## Mycolicibacterium smegmatis pheT (Phenylalanine--tRNA ligase beta subunit)

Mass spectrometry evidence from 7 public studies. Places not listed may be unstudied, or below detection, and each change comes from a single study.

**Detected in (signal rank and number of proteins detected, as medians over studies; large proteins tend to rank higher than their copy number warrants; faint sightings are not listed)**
• cultured cells; no. 180 of 3200 (6 studies, 140 to 500)

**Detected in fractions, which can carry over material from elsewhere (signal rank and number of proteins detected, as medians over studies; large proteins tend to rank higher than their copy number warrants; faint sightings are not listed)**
• cultured cells, soluble fraction; no. 130 of 1600 (1 study)
• cultured cells, ribosomes; no. 580 of 3100 (1 study)